## ATP-dependent RNA helicase DeaD (deaD), Pseudomonas putida

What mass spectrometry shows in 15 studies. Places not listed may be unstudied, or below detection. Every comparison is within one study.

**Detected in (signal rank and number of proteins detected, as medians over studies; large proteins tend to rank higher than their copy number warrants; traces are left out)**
- cultured cells | #170 of 2000 (15 studies, middle half 140 to 300)

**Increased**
- p-coumarate added to D-alanine and L-malate vs D-alanine and L-malate alone [engineered Pseudomonas putida KT2440 strain grown in M9 minimal medium]: 2x (n=3)
- acetate-evolved clone vs parental strain, both grown in 100 mM acetate [genome-reduced Pseudomonas putida KT2440 SEM1.4 cells grown on acetate minimal medium]: 1.6x (n=4)

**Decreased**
- isoprenol vs no isoprenol [Pseudomonas putida KT2440 strain HGL0640 cultured in M9 glucose medium]: 1.6x (n=3)
- acetate vs glucose as carbon source [Pseudomonas putida KT2440 wild-type strain cultures]: 2.1x (n=3)
- CRISPRi of PP_0812, PP_0815 vs control strain [Pseudomonas putida KT2440 isoprenol-producing CRISPRi strains]: 3.8x (n=3)
- CRISPRi of PP_0812, PP_4189 vs control strain [Pseudomonas putida KT2440 isoprenol-producing CRISPRi strains]: 1.7x (n=3)
- CRISPRi of PP_0813, PP_0814 vs control strain [Pseudomonas putida KT2440 isoprenol-producing CRISPRi strains]: 1.7x (n=3)
- CRISPRi of PP_0813, PP_0815, PP_1317 vs control strain [Pseudomonas putida KT2440 isoprenol-producing CRISPRi strains]: 1.7x (n=3)
- CRISPRi PP_0368+PP_0437 vs control strain [Pseudomonas putida KT2440 CRISPRi strains engineered for isoprenol production]: 3.8x (n=3)
- CRISPRi PP_0368+PP_0528+PP_0812 vs control strain [Pseudomonas putida KT2440 CRISPRi strains engineered for isoprenol production]: 1.7x (n=3)
- CRISPRi PP_0368+PP_0751+PP_0812+PP_0815 vs control strain [Pseudomonas putida KT2440 CRISPRi strains engineered for isoprenol production]: 3.6x (n=3)
- CRISPRi PP_0368+PP_0751+PP_0812 vs control strain [Pseudomonas putida KT2440 CRISPRi strains engineered for isoprenol production]: 2.7x (n=3); this study has 18 more such comparisons
- 0.2 mM NaF vs no NaF in crcB deletion [Pseudomonas putida KT2440 cells in early exponential growth]: 1.6x (n=3)